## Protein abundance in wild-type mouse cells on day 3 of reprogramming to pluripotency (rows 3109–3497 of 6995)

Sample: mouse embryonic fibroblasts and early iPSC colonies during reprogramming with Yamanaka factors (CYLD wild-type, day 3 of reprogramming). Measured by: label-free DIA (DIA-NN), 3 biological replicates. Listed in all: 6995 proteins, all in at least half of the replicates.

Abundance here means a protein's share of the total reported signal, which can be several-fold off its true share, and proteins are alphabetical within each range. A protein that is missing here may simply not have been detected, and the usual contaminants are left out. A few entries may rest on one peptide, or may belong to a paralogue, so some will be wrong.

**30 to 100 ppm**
Gene,Protein
Aak1,AP2-associated protein kinase 1
Aars2,"Alanine--tRNA ligase, mitochondrial"
Abraxas1,BRCA1-A complex subunit Abraxas 1
Acsl3,Fatty acid CoA ligase Acsl3
Acsl5,Long-chain-fatty-acid--CoA ligase 5
Acss2,"Acetyl-coenzyme A synthetase, cytoplasmic"
Adam17,Disintegrin and metalloproteinase domain-containing protein 17
Adap1,ArfGAP with dual PH domains 1
Agpat3,1-acyl-sn-glycerol-3-phosphate acyltransferase gamma
Agpat5,1-acyl-sn-glycerol-3-phosphate acyltransferase epsilon
Agrn,Agrin
Ak5,Adenylate kinase isoenzyme 5
Alx4/Prrx1/Shox2,Homeobox protein aristaless-like 4
Ammecr1l,AMMECR1-like protein
Ank3,Ankyrin-3
Ankrd13a,Ankyrin repeat domain-containing protein 13A
Anks1a,Ankyrin repeat and SAM domain-containing protein 1A
Ano6,Anoctamin-6
Anxa11,Annexin A11
Arfgap3,ADP-ribosylation factor GTPase-activating protein 3
Arfgef1,Brefeldin A-inhibited guanine nucleotide-exchange protein 1
Arhgef18,Rho guanine nucleotide exchange factor 18
Armc1,Armadillo repeat-containing protein 1
Arsb,Arylsulfatase B
Aspscr1,Tether containing UBX domain for GLUT4
Atf7ip,Activating transcription factor 7-interacting protein 1
Atg5,Autophagy protein 5
Atp11a/Atp11b,Phospholipid-transporting ATPase IH
Atp1b1,Sodium/potassium-transporting ATPase subunit beta-1
Bcar1,Breast cancer anti-estrogen resistance protein 1
Bccip,BRCA2 and CDKN1A-interacting protein
Bcl7b,B-cell CLL/lymphoma 7 protein family member B
Bod1l,Biorientation of chromosomes in cell division protein 1-like 1
Brd8,Bromodomain-containing protein 8
C2cd2l,Phospholipid transfer protein C2CD2L
Camk1d,Calcium/calmodulin-dependent protein kinase type 1D
Cbfb,Core-binding factor subunit beta
Cc2d1b,Coiled-coil and C2 domain-containing protein 1B
Ccdc127,Coiled-coil domain-containing protein 127
Ccnd1,G1/S-specific cyclin-D1
Cd151,CD151 antigen
Cdc27,Cell division cycle protein 27 homolog
Cds2,Phosphatidate cytidylyltransferase 2
Cdyl,Chromodomain Y-like protein
Cep170,Centrosomal protein of 170 kDa
Cfap298,Cilia- and flagella-associated protein 298
Champ1,Chromosome alignment-maintaining phosphoprotein 1
Chm,Rab proteins geranylgeranyltransferase component A 1
Chmp1a,Charged multivesicular body protein 1a
Chmp5,Charged multivesicular body protein 5
Ckm/Ckb,Creatine kinase M-type
Clpb,Mitochondrial disaggregase
Clptm1l,Lipid scramblase CLPTM1L
Cltb,Clathrin light chain B
Cnot2,CCR4-NOT transcription complex subunit 2
Cog3,Conserved oligomeric Golgi complex subunit 3
Col3a1,Collagen alpha-1(III) chain
Col4a1,Collagen alpha-1(IV) chain
Col5a2,Collagen alpha-2(V) chain
Commd5,COMM domain-containing protein 5
Cpped1,Serine/threonine-protein phosphatase CPPED1
Creld2,Protein disulfide isomerase Creld2
Crtap,Cartilage-associated protein
Csk,Tyrosine-protein kinase CSK
Cstf1,Cleavage stimulation factor subunit 1
Cul5,Cullin-5
Cul7,Cullin-7
Cwh43,PGAP2-interacting protein
Cxadr,Coxsackievirus and adenovirus receptor homolog
Cyb5a,Cytochrome b5
Cyp2s1,Cytochrome P450 2S1
Cyrib,CYFIP-related Rac1 interactor B
Dbi,Acyl-CoA-binding protein
Dcp1a,mRNA-decapping enzyme 1A
Dcxr,L-xylulose reductase
Ddr2,Discoidin domain-containing receptor 2
Ddx20,Probable ATP-dependent RNA helicase DDX20
Def6,Differentially expressed in FDCP 6
Dennd10,DENN domain-containing protein 10
Dgkz,Diacylglycerol kinase zeta
Dhx35,RNA helicase
Dhx8,ATP-dependent RNA helicase DHX8
Dlg4/Dlg1,Disks large homolog 4
Dmap1,DNA methyltransferase 1-associated protein 1
Dnajb12,DnaJ homolog subfamily B member 12
Dnajc21,DnaJ homolog subfamily C member 21
Dock5,Dedicator of cytokinesis protein 5
Echdc2,"Enoyl-CoA hydratase domain-containing protein 2, mitochondrial"
Eci2,Enoyl-CoA delta isomerase 2
Eed,Polycomb protein EED
Eefsec,Selenocysteine-specific elongation factor
Efl1,Elongation factor-like GTPase 1
Elp4,Elongator complex protein 4
Endod1,Endonuclease domain-containing 1 protein
Eogt,EGF domain-specific O-linked N-acetylglucosamine transferase
Epb41,Protein 4.1
Ephb3/Ephb4/Ephb2/…,Ephrin type-B receptor 3
Epm2aip1,EPM2A-interacting protein 1
Ercc3,General transcription and DNA repair factor IIH helicase/translocase subunit XPB
Ermp1,Endoplasmic reticulum metallopeptidase 1
Exoc1,Exocyst complex component 1
Ezh1,Histone-lysine N-methyltransferase EZH1
Fads1,Acyl-CoA (8-3)-desaturase
Fam50a,Protein FAM50A
Fam83h,Protein FAM83H
Fat1,FAT atypical cadherin 1
Fnta,Protein farnesyltransferase/geranylgeranyltransferase type-1 subunit alpha
Gak,Cyclin-G-associated kinase
Galk2,N-acetylgalactosamine kinase
Gan,Gigaxonin
Gbf1,Golgi-specific brefeldin A-resistance guanine nucleotide exchange factor 1
Gcc1,GRIP and coiled-coil domain-containing protein 1
Ggct,Gamma-glutamylcyclotransferase
Ggcx,Vitamin K-dependent gamma-carboxylase
Git1,ARF GTPase-activating protein GIT1
Glce,D-glucuronyl C5-epimerase
Gnas,Guanine nucleotide-binding protein G(s) subunit alpha isoforms XLas
Gnpda1,Glucosamine-6-phosphate deaminase 1
Gosr1,Golgi SNAP receptor complex member 1
Gpalpp1,GPALPP motifs-containing protein 1
Gphn,Gephyrin
Gpx7,Glutathione peroxidase 7
Gripap1,GRIP1-associated protein 1
Grk6,G protein-coupled receptor kinase 6
Grpel2,"GrpE protein homolog 2, mitochondrial"
Gstm2,Glutathione S-transferase Mu 2
Guf1,"Translation factor Guf1, mitochondrial"
Gyg1,Glycogenin-1
Gys1,"Glycogen [starch] synthase, muscle"
Haus5,HAUS augmin-like complex subunit 5
Haus8,HAUS augmin-like complex subunit 8
Heatr5a,HEAT repeat-containing protein 5A
Hectd4,HECT domain E3 ubiquitin protein ligase 4
Herc1,HECT and RLD domain-containing E3 ubiquitin protein ligase family member 1
Hip1,Huntingtin-interacting protein 1
Hip1r,Huntingtin-interacting protein 1-related protein
Hirip3,HIRA-interacting protein 3
Hmmr,Hyaluronan mediated motility receptor
Homer3,Homer protein homolog 3
Hsdl2,Hydroxysteroid dehydrogenase-like protein 2
Iah1,Isoamyl acetate-hydrolyzing esterase 1 homolog
Ifrd2,Interferon-related developmental regulator 2
Ino80b,INO80 complex subunit B
Inpp5b,"Type II inositol 1,4,5-trisphosphate 5-phosphatase"
Inpp5f,Phosphatidylinositide phosphatase SAC2
Ints15,Integrator complex subunit 15
Ints6,Integrator complex subunit 6
Ints9,Integrator complex subunit 9
Iscu,Iron-sulfur cluster assembly enzyme ISCU
Itga3,Integrin alpha-3
Itpr1/Itpr3/Itpr2,"Inositol 1,4,5-trisphosphate-gated calcium channel ITPR1"
Itsn1,Intersectin-1
Jak1,Tyrosine-protein kinase JAK1
Jpt1,Jupiter microtubule associated homolog 1
Kctd5,BTB/POZ domain-containing protein KCTD5
Kif2c,Kinesin-like protein KIF2C
Kifbp,KIF-binding protein
Lad1,Ladinin-1
Lamtor1,Ragulator complex protein LAMTOR1
Lancl2,LanC-like protein 2
Ldah,Lipid droplet-associated hydrolase
Lims2/Lims1,LIM and senescent cell antigen-like-containing domain protein 2
Lrch3,DISP complex protein LRCH3
Lrp2,Low-density lipoprotein receptor-related protein 2
Lrrc42,Leucine-rich repeat-containing protein 42
Ltn1,E3 ubiquitin-protein ligase listerin
Mafk,Transcription factor MafK
Malsu1,Mitochondrial assembly of ribosomal large subunit protein 1
Maob,Amine oxidase [flavin-containing] B
Map4k5,Mitogen-activated protein kinase kinase kinase kinase 5
Mapk13,Mitogen-activated protein kinase 13
Mark3/Mark2,MAP/microtubule affinity-regulating kinase 3
Mbd2,Methyl-CpG-binding domain protein 2
Mcm3ap,Germinal-center associated nuclear protein
Mettl26,Methyltransferase-like 26
Mettl3,N(6)-adenosine-methyltransferase catalytic subunit METTL3
Micall1,MICAL-like protein 1
Mindy3,Ubiquitin carboxyl-terminal hydrolase MINDY-3
Mink1,Misshapen-like kinase 1
Mlf2,Myeloid leukemia factor 2
Mpc1,Mitochondrial pyruvate carrier 1
Mrpl30,Large ribosomal subunit protein uL30m
Mrpl35,Large ribosomal subunit protein bL35m
Mrpl46,Large ribosomal subunit protein mL46
Mrps10,Small ribosomal subunit protein uS10m
Mtch1,Mitochondrial carrier homolog 1
Mtpn,Myotrophin
Mtx2,Metaxin-2
Mul1,Mitochondrial ubiquitin ligase activator of NFKB 1
Myo1b,Unconventional myosin-Ib
Myo6,Unconventional myosin-VI
Mypn/Palld,Myopalladin
Naa16,"N-alpha-acetyltransferase 16, NatA auxiliary subunit"
Naa20,N-alpha-acetyltransferase 20
Nat9,Alpha/beta-tubulin-N-acetyltransferase 9
Nck2,Cytoplasmic protein NCK2
Ndc80,Kinetochore protein NDC80 homolog
Ndufa10,"NADH dehydrogenase [ubiquinone] 1 alpha subcomplex subunit 10, mitochondrial"
Ndufa5,NADH dehydrogenase [ubiquinone] 1 alpha subcomplex subunit 5
Ndufa9,"NADH dehydrogenase [ubiquinone] 1 alpha subcomplex subunit 9, mitochondrial"
Ndufaf6,"NADH dehydrogenase (ubiquinone) complex I, assembly factor 6"
Nectin1,Nectin-1
Nova2,RNA-binding protein Nova-2
Nt5c3b,7-methylguanosine phosphate-specific 5'-nucleotidase
Nt5dc2,5'-nucleotidase domain-containing 2
Nubp1,Cytosolic Fe-S cluster assembly factor NUBP1
Nudt2,Bis(5'-nucleosyl)-tetraphosphatase [asymmetrical]
Nudt9,"ADP-ribose pyrophosphatase, mitochondrial"
Nup42,Nucleoporin NUP42
Nxt1,NTF2-related export protein 1
Os9,Protein OS-9
Ostf1,Osteoclast-stimulating factor 1
Oxr1,Oxidation resistance protein 1
Pak2,Serine/threonine-protein kinase PAK 2
Papss2,Bifunctional 3'-phosphoadenosine 5'-phosphosulfate synthase 2
Pard3,Partitioning defective 3 homolog
Parl,"Presenilin-associated rhomboid-like protein, mitochondrial"
Parva,Alpha-parvin
Pcm1,Pericentriolar material 1 protein
Pcnt,Pericentrin
Pcolce,Procollagen C-endopeptidase enhancer 1
Pex11b,Peroxisomal membrane protein 11B
Pfkfb4,"6-phosphofructo-2-kinase/fructose-2,6-bisphosphatase 4"
Pgls,6-phosphogluconolactonase
Phf14,PHD finger protein 14
Phldb1,Pleckstrin homology-like domain family B member 1
Phpt1,14 kDa phosphohistidine phosphatase
Pinx1,PIN2/TERF1-interacting telomerase inhibitor 1
Pkp2,Plakophilin-2
Plcg2,"1-phosphatidylinositol 4,5-bisphosphate phosphodiesterase gamma-2"
Plekha1,Pleckstrin homology domain-containing family A member 1
Plekhg3,Pleckstrin homology domain-containing family G member 3
Plk1,Serine/threonine-protein kinase PLK1
Plscr3,Phospholipid scramblase 3
Pold2,DNA polymerase delta subunit 2
Pole,DNA polymerase epsilon catalytic subunit A
Pomk,Protein O-mannose kinase
Pou2f1,"POU domain, class 2, transcription factor 1"
Ppil2,RING-type E3 ubiquitin-protein ligase PPIL2
Ppp1r21,Protein phosphatase 1 regulatory subunit 21
Ppp2r1b,Serine/threonine-protein phosphatase 2A 65 kDa regulatory subunit A beta isoform
Ppp2r5b,Serine/threonine-protein phosphatase 2A 56 kDa regulatory subunit beta isoform
Ppp6r1,Serine/threonine-protein phosphatase 6 regulatory subunit 1
Prim2,DNA primase large subunit
Prkab1,5'-AMP-activated protein kinase subunit beta-1
Prkcd,Protein kinase C delta type
Prkci,Protein kinase C iota type
Prmt3,Protein arginine N-methyltransferase 3
Procr,Endothelial protein C receptor
Prpf38a,Pre-mRNA-splicing factor 38A
Prss56,Serine protease 56
Prxl2a,Peroxiredoxin-like 2A
Psmd10,26S proteasome non-ATPase regulatory subunit 10
Psme4,Proteasome activator complex subunit 4
Ptar1,Protein prenyltransferase alpha subunit repeat-containing 1
Pter,N-acetyltaurine hydrolase
Ptges2,Prostaglandin E synthase 2
Ptpra,Receptor-type tyrosine-protein phosphatase alpha
Ptrh1,Probable peptidyl-tRNA hydrolase
Pura,Transcriptional activator protein Pur-alpha
Pvr,Poliovirus receptor
Pxn,Paxillin
Q3UE31,Uncharacterized protein KIAA0930 homolog
Q80WR5,UPF0688 protein C1orf174 homolog
Q8C3W1,Uncharacterized protein C1orf198 homolog
Rab31,Ras-related protein Rab-31
Rab3gap1,Rab3 GTPase-activating protein catalytic subunit
Rabgef1,Rab5 GDP/GTP exchange factor
Rabggtb,Geranylgeranyl transferase type-2 subunit beta
Rai14,Ankycorbin
Ramac,RNA guanine-N7 methyltransferase activating subunit
Rasa3,Ras GTPase-activating protein 3
Rbm5,RNA-binding protein 5
Reep5,Receptor expression-enhancing protein 5
Relch,RAB11-binding protein RELCH
Rftn1,Raftlin
Rhbdf1,Inactive rhomboid protein 1
Rheb,GTP-binding protein Rheb
Rida,2-iminobutanoate/2-iminopropanoate deaminase
Rmnd5a,E3 ubiquitin-protein ligase RMND5A
Rnaseh2c,Ribonuclease H2 subunit C
Rnf2,E3 ubiquitin-protein ligase RING2
Rnf20,E3 ubiquitin-protein ligase BRE1A
Rnf40,E3 ubiquitin-protein ligase BRE1B
Rock1,Rho-associated protein kinase 1
Rpp40,Ribonuclease P protein subunit p40
Rprd1b,Regulation of nuclear pre-mRNA domain-containing protein 1B
Rps6ka1/Rps6ka3,Ribosomal protein S6 kinase alpha-1
Rps6ka4,Ribosomal protein S6 kinase alpha-4
Rragc,Ras-related GTP-binding protein C
Runx1,Runt-related transcription factor 1
Samd4a,Protein Smaug homolog 1
Sars2,"Serine--tRNA ligase, mitochondrial"
Sccpdh,Saccharopine dehydrogenase-like oxidoreductase
Scpep1,Retinoid-inducible serine carboxypeptidase
Serpinb9,Leukocyte elastase inhibitor
Serpinb9b,R86
Sfswap,"Splicing factor, suppressor of white-apricot homolog"
Sgta,Small glutamine-rich tetratricopeptide repeat-containing protein alpha
Shoc2,Leucine-rich repeat protein SHOC-2
Skic2,Superkiller complex protein 2
Skp1,S-phase kinase-associated protein 1
Slc25a22/Slc25a18,Mitochondrial glutamate carrier 1
Slc29a1,Equilibrative nucleoside transporter 1
Slc4a2,Anion exchange protein 2
Slc4a7,Sodium bicarbonate cotransporter 3
Slit3,Slit homolog 3 protein
Smad2/Smad3,Mothers against decapentaplegic homolog 2
Smc6,Structural maintenance of chromosomes protein 6
Smpd2,Sphingomyelin phosphodiesterase 2
Snx4,Sorting nexin-4
Spast,Spastin
Spg7,Mitochondrial inner membrane m-AAA protease component paraplegin
Spout1,28S rRNA (uridine-N(3))-methyltransferase
Srek1,Splicing regulatory glutamine/lysine-rich protein 1
Srxn1,Sulfiredoxin-1
Stam2,Signal transducing adapter molecule 2
Stim2,Stromal interaction molecule 2
Stk39,STE20/SPS1-related proline-alanine-rich protein kinase
Stk4,Serine/threonine-protein kinase 4
Stx4,Syntaxin-4
Supt4h1a/Supt4h1b,Transcription elongation factor SPT4-A
Supv3l1,"ATP-dependent RNA helicase SUPV3L1, mitochondrial"
Surf6,Surfeit locus protein 6
Syne2,Nesprin-2
Synj1,Synaptojanin-1
Synpo,Synaptopodin
Szrd1,SUZ RNA-binding domain-containing
Taco1,Translational activator of cytochrome c oxidase 1
Tax1bp1,Tax1-binding protein 1 homolog
Tcirg1,V-type proton ATPase subunit a
Thada,tRNA (32-2'-O)-methyltransferase regulator THADA
Timm21,Mitochondrial import inner membrane translocase subunit Tim21
Tinagl1,Tubulointerstitial nephritis antigen-like
Tmem30a,Cell cycle control protein 50A
Tmem65,Transmembrane protein 65
Tmem9/Tmem9b,Proton-transporting V-type ATPase complex assembly regulator TMEM9
Tor1b,Torsin-1B
Tor2a,Torsin-2A
Tp53bp2,Apoptosis-stimulating of p53 protein 2
Tpx2,Targeting protein for Xklp2
Tram1,Translocating chain-associated membrane protein 1
Trappc4,Trafficking protein particle complex subunit 4
Triobp,TRIO and F-actin-binding protein
Trip4,Activating signal cointegrator 1
Trmt1l,tRNA (guanine(27)-N(2))-dimethyltransferase
Trmt5,tRNA (guanine(37)-N(1))-methyltransferase
Tsen34,tRNA-splicing endonuclease subunit Sen34
Ttc38,Tetratricopeptide repeat protein 38
Twnk,Twinkle mtDNA helicase
Ube2g1,Ubiquitin-conjugating enzyme E2 G1
Ube2j1,Ubiquitin-conjugating enzyme E2 J1
Ube2j2,Ubiquitin-conjugating enzyme E2 J2
Ubl4a,Ubiquitin-like protein 4A
Ubqln2,Ubiquilin-2
Ugt1a7,UDP-glucuronosyltransferase 1A7
Upf2,Regulator of nonsense transcripts 2
Urb2,URB2 ribosome biogenesis 2 homolog (S. cerevisiae)
Usp8,Ubiquitin carboxyl-terminal hydrolase 8
Vac14,Protein VAC14 homolog
Vamp7,Vesicle-associated membrane protein 7
Vhl,von Hippel-Lindau disease tumor suppressor
Vkorc1l1,Vitamin K epoxide reductase complex subunit 1-like protein 1
Vps11,Vacuolar protein sorting-associated protein 11 homolog
Vps26a,Vacuolar protein sorting-associated protein 26A
Vps52,Vacuolar protein sorting-associated protein 52 homolog
Vwa5a,von Willebrand factor A domain-containing protein 5A
Washc5,WASH complex subunit 5
Wasl,Actin nucleation-promoting factor WASL
Wdfy1,WD repeat and FYVE domain-containing protein 1
Wdr4,tRNA (guanine-N(7)-)-methyltransferase non-catalytic subunit WDR4
Yipf3,Protein YIPF3
Yy1,Transcriptional repressor protein YY1
Zbtb7a,Zinc finger and BTB domain-containing protein 7A
Zbtb8os,Protein archease
Zc3h14,Zinc finger CCCH domain-containing protein 14
Zc3hc1,Zinc finger C3HC-type protein 1
Zfp384,Zinc finger protein 384
Zmym4,Zinc finger MYM-type protein 4
Zmynd8,"Zinc finger, MYND-type-containing 8"
Znf326,DBIRD complex subunit ZNF326
Znf609,Zinc finger protein 609
Znf638,Zinc finger protein 638
Zng1,Zinc-regulated GTPase metalloprotein activator 1
Zscan21/Zfp62,Zinc finger and SCAN domain-containing protein 21

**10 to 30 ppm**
Symbol,Protein name
Alg11,"GDP-Man:Man(3)GlcNAc(2)-PP-Dol alpha-1,2-mannosyltransferase"
Bri3,Membrane protein BRI3
Raf1,RAF proto-oncogene serine/threonine-protein kinase
Zdhhc23,Palmitoyltransferase ZDHHC23